# Neurospora crassa NCU02156 (DsDNA-binding protein PDCD5)

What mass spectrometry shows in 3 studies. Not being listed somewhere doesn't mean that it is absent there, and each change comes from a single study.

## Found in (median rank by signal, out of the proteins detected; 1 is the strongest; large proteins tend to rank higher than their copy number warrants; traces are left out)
cultured cells: rank 1700 of 3200 (2 studies, 1600 to 1800)
conidia: rank 1800 of 3600 (1 study)
mycelium: rank 1900 of 3600 (1 study)